## Sus scrofa ATP8A1 (Phospholipid-transporting ATPase) [A0A5G2RAC3]

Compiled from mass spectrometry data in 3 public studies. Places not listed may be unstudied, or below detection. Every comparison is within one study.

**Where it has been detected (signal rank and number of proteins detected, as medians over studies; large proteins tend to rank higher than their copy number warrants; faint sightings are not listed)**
- caudate nucleus: #620 of 5100 (1 study)
- cerebral cortex: #1000 of 4600 (1 study)
- anterior pituitary cells: #2800 of 6400 (1 study)
- lung: #3500 of 6100 (1 study)